NCK2 – Cytoplasmic protein NCK2 in Homo sapiens [O43639] (entries 1 to 226 of 452)

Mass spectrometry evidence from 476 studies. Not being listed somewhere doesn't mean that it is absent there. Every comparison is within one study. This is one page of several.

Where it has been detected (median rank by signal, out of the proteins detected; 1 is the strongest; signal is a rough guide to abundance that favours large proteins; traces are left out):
platelets | no. 520 of 3100 (7 studies, 450 to 1400)
RC-K8 cells | no. 980 of 7800 (1 study)
blood platelets | no. 620 of 2600 (4 studies, 460 to 700)
oocytes | no. 620 of 1900 (1 study)
dorsolateral prefrontal cortex | no. 920 of 2800 (1 study)
trophoblast stem cells | no. 1300 of 5200 (2 studies, 1200 to 1300)
prefrontal cortex | no. 1800 of 8500 (1 study)
germinal vesicle oocytes | no. 1600 of 6000 (1 study)
COR-L24 cells | no. 1900 of 8500 (1 study)
K029A cells | no. 1700 of 6600 (1 study)
premotor cortex | no. 1300 of 3700 (1 study)
2-cell embryo | no. 1600 of 6100 (1 study)
BeWo b30 cells | no. 1300 of 4000 (1 study)
articular chondrocytes | no. 1900 of 7200 (1 study)
frontal cortex | no. 1700 of 5500 (2 studies, 1200 to 2200)
dentate gyrus | no. 1600 of 4900 (1 study)
neurons | no. 1800 of 5800 (1 study)
lymphoma cell lines | no. 2300 of 9100 (1 study)
double-positive cells | no. 1800 of 5800 (1 study)
medulloblastoma tumor | no. 2200 of 8300 (1 study)
hippocampal graft (Homo sapiens with Mus musculus) | no. 2100 of 7600 (1 study)
skin tumor | no. 2000 of 6500 (1 study)
giant cell tumor of bone cells | no. 2100 of 7000 (1 study)
iPSC-derived dopaminergic neurons | no. 2300 of 8800 (1 study)
RD cells (Homo sapiens with Enterovirus A71) | no. 1300 of 2600 (1 study)
MNT-1 cells | no. 2000 of 5800 (2 studies, 1900 to 2000)
jejunal enterocytes | no. 2000 of 6200 (1 study)
jejunal mucosa | no. 2100 of 6400 (1 study)
peripheral blood mononuclear cells | no. 2000 of 6100 (4 studies, 1100 to 3600)
NBL-S cells | no. 1600 of 3900 (1 study)
middle temporal gyrus | no. 1500 of 3200 (1 study)
choroid plexus organoids | no. 2100 of 6300 (1 study)
cortical plate | no. 1400 of 2600 (1 study)
sensorimotor cortex | no. 1500 of 3200 (1 study)
cortical organoids | no. 2000 of 5400 (2 studies, 1300 to 2700)
cartilage chondrocytes | no. 1500 of 3100 (1 study)
SK-MEL-28 cells | no. 2900 of 11000 (1 study)
lentoid bodies | no. 2600 of 8700 (1 study)
CA1 region of hippocampus | no. 2100 of 5300 (1 study)
temporal cortex | no. 2000 of 4800 (2 studies, 1900 to 2000)
cancer cell lines | no. 2400 of 7300 (1 study)
adrenal gland | no. 2400 of 6900 (2 studies, 1500 to 3200)
iPSC-derived neurons | no. 2400 of 6800 (6 studies, 1800 to 3900)
neural progenitor cells | no. 2500 of 7300 (3 studies, 2100 to 2900)
iPSC-derived midbrain dopaminergic neurons | no. 2400 of 6800 (2 studies, 2100 to 2800)
MEL202 R625G-DEG cells | no. 2600 of 7900 (1 study)
cerebral organoids | no. 2400 of 6500 (6 studies, 1400 to 3700)
WM239A cells | no. 2500 of 7200 (1 study)
kidney tubulointerstitium | no. 2500 of 6800 (1 study)
iPSC-derived cardiomyocytes | no. 2800 of 8800 (2 studies, 1700 to 3900)
stem cell-derived islets | no. 2100 of 4700 (1 study)
medulloblastoma | no. 2700 of 7700 (2 studies, 2200 to 3200)
pancreas | no. 2400 of 6200 (1 study)
cerebral cortex | no. 2300 of 5500 (4 studies, 1900 to 2800)
Merkel cell carcinoma xenograft tumor (Homo sapiens with Mus musculus) | no. 3200 of 11000 (1 study)
white matter | no. 2200 of 5200 (2 studies, 2200 to 2300)
colon organoids | no. 2700 of 7500 (1 study)
iPSC-derived astrocytes | no. 2600 of 6900 (2 studies, 1200 to 4000)
exocrine pancreas | no. 2400 of 5800 (2 studies, 2100 to 2700)
telencephalic organoids | no. 2400 of 5900 (1 study)
induced neurons | no. 2600 of 6900 (4 studies, 190 to 3900)
perirhinal cortex | no. 2200 of 4900 (1 study)
cerebellum | no. 1900 of 3700 (4 studies, 1500 to 2400)
pancreatic duct-like organoids | no. 2300 of 5200 (2 studies, 2000 to 2600)
pluripotent stem cell-derived neurons | no. 2000 of 4100 (1 study)
iPSC-derived neuronal cells | no. 2800 of 7600 (1 study)
pancreatic tumor | no. 2900 of 8200 (2 studies, 2700 to 3200)
pluripotent stem cells | no. 2400 of 5600 (1 study)
SNU-423 cells | no. 2600 of 6600 (1 study)
embryonic stem cells | no. 2900 of 8000 (4 studies, 2600 to 3400)
ES-2 cells | no. 2300 of 4800 (1 study)
HL-60 cells | no. 2500 of 5600 (2 studies, 2100 to 2900)
pancreatic islets | no. 2500 of 5800 (2 studies, 1600 to 3400)
keratinocytes | no. 2200 of 4200 (3 studies, 2100 to 2900)
blood neutrophils | no. 2200 of 4300 (3 studies, 2000 to 2800)
bronchial epithelial cells | no. 2500 of 5500 (1 study)
gingival crevicular fluid (Homo sapiens with microbial community) | no. 1700 of 2500 (1 study)
intestinal organoid monolayers (Homo sapiens with microbial community) | no. 2700 of 6300 (1 study)
soleus muscle | no. 2000 of 3600 (1 study)
urothelial cells (Homo sapiens with BK polyomavirus) | no. 2900 of 7500 (1 study)
Caco-2 cells | no. 2600 of 6000 (4 studies, 1400 to 3300)
rectal cancer | no. 2200 of 4000 (1 study)
urothelial cells | no. 3000 of 7500 (1 study)
iPSC-derived neural cells | no. 3100 of 8300 (1 study)
THP-1 cells | no. 2700 of 6200 (5 studies, 1700 to 3200)
substantia nigra | no. 2400 of 5000 (2 studies, 2300 to 2600)
JHOC-5 cells | no. 2900 of 6900 (2 studies, 2500 to 3200)
Hep3B2.1-7 cells | no. 2800 of 6600 (1 study)
colon goblet cells | no. 2800 of 6800 (1 study)
colorectal tumor | no. 3500 of 10000 (1 study)
SK-MEL-147 cells | no. 3100 of 8000 (1 study)
bronchial epithelial cells (Homo sapiens with Severe acute respiratory syndrome-related coronavirus) | no. 2600 of 5400 (1 study)
IGROV1 cells | no. 2500 of 5200 (1 study)
blood outgrowth endothelial cells | no. 3200 of 8300 (1 study)
bronchial epithelial cells (Homo sapiens with Severe acute respiratory syndrome coronavirus 2) | no. 2600 of 5400 (1 study)
ACH-3P cells | no. 1800 of 2600 (1 study)
T2 cells | no. 2400 of 4700 (1 study)
KCNR cells | no. 3300 of 8700 (1 study)
lung | no. 3300 of 8800 (3 studies, 2400 to 3700)
U1 cells (Homo sapiens with Human immunodeficiency virus 1) | no. 2800 of 6400 (1 study)
iPSC-derived cortical neurons | no. 2600 of 5500 (2 studies, 2200 to 3000)
HaCaT cells (Homo sapiens with Human alphaherpesvirus 1) | no. 2700 of 5800 (1 study)
neural stem cells | no. 3200 of 8400 (2 studies, 2500 to 3900)
MDA-MB-468 cells | no. 3300 of 8800 (2 studies, 3100 to 3600)
colorectal cancer organoids | no. 2900 of 6400 (1 study)
U2OS cells | no. 3100 of 7400 (9 studies, middle half 2400 to 3300)
KGN cells | no. 2300 of 4100 (1 study)
U937 cells | no. 3000 of 6800 (2 studies, 2700 to 3200)
BT-549 cells | no. 2500 of 4800 (1 study)
MM.1S cells | no. 3000 of 6900 (4 studies, 2100 to 3300)
organotypic epidermis | no. 3000 of 6700 (1 study)
Ishikawa cells | no. 2700 of 5400 (2 studies, 2600 to 2700)
renal proximal tubular epithelial cells (Homo sapiens with BK polyomavirus) | no. 3100 of 7500 (1 study)
Calu-3 cells (Homo sapiens with Severe acute respiratory syndrome coronavirus 2) | no. 3100 of 7400 (3 studies, 3000 to 3500)
pancreatic neuroendocrine neoplasm | no. 3000 of 7000 (1 study)
colon | no. 2800 of 5800 (2 studies, 2600 to 3000)
renal proximal tubular epithelial cells | no. 3200 of 7500 (1 study)
kidney tubular epithelial cells | no. 3600 of 9200 (1 study)
breast tumor | no. 2600 of 4900 (3 studies, 1800 to 2700)
anterior lens capsule | no. 2700 of 5500 (1 study)
AML cells | no. 2900 of 6200 (2 studies, 2400 to 3500)
SK-N-BE(2) cells | no. 3100 of 6800 (2 studies, 2300 to 3800)
induced pluripotent stem cells | no. 3300 of 7800 (13 studies, middle half 2700 to 3900)
Huh7 cells | no. 3600 of 9000 (4 studies, 3300 to 4800)
liver metastasis | no. 3100 of 7000 (1 study)
THP-1 macrophages (Homo sapiens with Vaccinia virus) | no. 3200 of 7200 (1 study)
osteosarcoma cells | no. 3200 of 7100 (1 study)
lung tumor | no. 3100 of 6800 (2 studies, 1800 to 4400)
exocrine pancreas parenchyma | no. 2900 of 5900 (1 study)
iPSC-derived endothelial cells | no. 3100 of 6700 (1 study)
Mast97 cells | no. 3500 of 8700 (1 study)
skeletal muscle | no. 2400 of 4200 (5 studies, 1300 to 2900)
teratoma | no. 2200 of 3400 (1 study)
HFFF-TERT fibroblasts (Homo sapiens with human cytomegalovirus) | no. 2900 of 5800 (1 study)
liver endothelial cells | no. 3500 of 8400 (1 study)
T cells | no. 2500 of 4400 (3 studies, 2100 to 2600)
HFFF2 cells | no. 3100 of 6700 (1 study)
induced hepatocytes | no. 2900 of 5900 (1 study)
fibroblasts (Homo sapiens with Murine respirovirus) | no. 3300 of 7300 (1 study)
occipital artery | no. 2500 of 4200 (1 study)
placental villi | no. 2200 of 3200 (1 study)
T47D cells | no. 2700 of 4800 (1 study)
SW1463 cells | no. 3600 of 8600 (1 study)
melanoma | no. 3300 of 7300 (3 studies, 1700 to 3800)
KURAMOCHI cells | no. 2800 of 5100 (1 study)
cardiac endothelial cells | no. 3600 of 8400 (1 study)
right atrium | no. 2800 of 5200 (1 study)
HUVEC | no. 3600 of 8500 (3 studies, 3300 to 3800)
MAST109 cells | no. 3700 of 8700 (1 study)
ileum | no. 2400 of 3500 (1 study)
CaOV3 cells | no. 2800 of 5000 (1 study)
hippocampus | no. 2600 of 4200 (3 studies, 1600 to 2600)
entorhinal cortex | no. 2800 of 4800 (1 study)
SW1990 cells | no. 3300 of 7000 (1 study)
vertebra bone marrow | no. 3000 of 5400 (1 study)
intermediate monocytes | no. 2600 of 4100 (1 study)
glioblastoma cells | no. 3400 of 7200 (3 studies, 2600 to 5000)
GP2d cells | no. 3200 of 6200 (1 study)
midbrain organoids | no. 3200 of 6300 (1 study)
lung endothelial cells | no. 3700 of 8500 (1 study)
SCC13 cells | no. 2700 of 4400 (1 study)
endothelial colony forming cells | no. 3700 of 8300 (1 study)
microglia | no. 3500 of 7200 (1 study)
HFFF-TERT fibroblasts | no. 3400 of 6900 (2 studies, 3300 to 3500)
HFFF-TERT fibroblasts (Homo sapiens with Vaccinia virus) | no. 3400 of 6900 (2 studies, 3300 to 3500)
bone marrow mesenchymal stem cells | no. 3400 of 7100 (1 study)
heart left ventricle | no. 3400 of 6800 (2 studies, 3300 to 3500)
iPSC-derived cardiomyocyte differentiation culture | no. 2800 of 4400 (1 study)
THP-1 macrophages | no. 3100 of 5500 (5 studies, 1900 to 3700)
jejunal enteroids | no. 3400 of 6700 (1 study)
Calu-3 cells | no. 3600 of 7400 (2 studies, 3000 to 4200)
A549-ACE2 cells (Homo sapiens with Severe acute respiratory syndrome coronavirus 2) | no. 3300 of 6300 (1 study)
trophectoderm-like cells | no. 3900 of 8600 (1 study)
neutrophils | no. 3000 of 5000 (1 study)
limbal epithelial stem cells | no. 2700 of 4100 (1 study)
esophagus | no. 3300 of 5900 (2 studies)
kidney tubules | no. 3000 of 5000 (1 study)
luminal progenitor cells | no. 3200 of 5800 (1 study)
aortic smooth muscle cells | no. 3100 of 5300 (1 study)
coronary artery endothelial cells | no. 2900 of 4800 (2 studies, 2700 to 3100)
RKO cells | no. 3000 of 4900 (2 studies, 1200 to 4700)
osteoblasts | no. 3600 of 7100 (1 study)
fibroblasts | no. 3600 of 7000 (2 studies, 3300 to 3900)
LUHMES cells | no. 2900 of 4700 (2 studies, 2300 to 3600)
LS180 cells | no. 4500 of 11000 (1 study)
kidney endothelial cells | no. 3900 of 8500 (1 study)
pancreatic stroma | no. 3100 of 5300 (1 study)
cholangiocytes | no. 3700 of 7500 (1 study)
kidney organoids | no. 2700 of 3800 (2 studies, 2400 to 2900)
iPSC-derived midbrain progenitor cells | no. 3500 of 6700 (1 study)
HAP1 cells | no. 3600 of 7100 (7 studies, 2300 to 4500)
brain endothelial cells | no. 4000 of 8500 (1 study)
aortic endothelial cells | no. 4000 of 8600 (1 study)
colon cancer cells | no. 3400 of 6100 (1 study)
blastocyst | no. 3300 of 5800 (1 study)
Caco-2 cells (Homo sapiens with Severe acute respiratory syndrome coronavirus 2) | no. 3100 of 5200 (3 studies, 2800 to 3200)
skin organoid epidermis | no. 3600 of 7100 (1 study)
BT-474 cells | no. 3400 of 6100 (3 studies, 2300 to 4500)
metastatic pancreatic ductal adenocarcinoma tumor | no. 3600 of 7000 (1 study)
mobilized peripheral blood CD34+ cells | no. 4000 of 8300 (1 study)
brainstem | no. 2800 of 4000 (1 study)
MV4-11 cells | no. 3700 of 7400 (3 studies, 3000 to 3800)
heart | no. 2900 of 4400 (1 study)
breast | no. 3600 of 6600 (2 studies, 3400 to 3700)
craniopharyngioma | no. 3200 of 5300 (1 study)
SH-SY5Y cells | no. 3800 of 7500 (11 studies, middle half 3300 to 4000)
K562 cells | no. 3800 of 7500 (11 studies, middle half 3500 to 4300)
granulosa cells | no. 3400 of 5700 (1 study)
HaCaT cells | no. 4100 of 8400 (3 studies, 2700 to 5100)
HT-29 cells | no. 4300 of 9100 (3 studies, 3800 to 5400)
THP-1 cells (Homo sapiens with Semliki Forest virus) | no. 3100 of 4900 (1 study)
stem cell-derived cerebral organoids | no. 3300 of 5600 (1 study)
LS1034 cells | no. 4000 of 7900 (1 study)
mesangial cells | no. 3700 of 6800 (1 study)
myocardium | no. 3500 of 6000 (1 study)
leukemic stem/progenitor cells | no. 4000 of 7800 (1 study)
HEK293T cells | no. 3900 of 7600 (13 studies, middle half 3200 to 4500)
skin | no. 3100 of 4700 (4 studies, 1700 to 3200)
SK-MEL-239 cells | no. 3100 of 4700 (1 study)
Hs 578T cells | no. 3400 of 5500 (1 study)
A549-ACE2 cells | no. 3600 of 6300 (1 study)
mammary xenograft tumor (Homo sapiens with Mus musculus) | no. 4100 of 8300 (1 study)
tumor | no. 3600 of 6200 (1 study)
A-498 cells | no. 3900 of 7400 (1 study)
BT-20 cells | no. 4100 of 8100 (1 study)
SaOS-2 cells | no. 3400 of 5400 (2 studies, 2100 to 4600)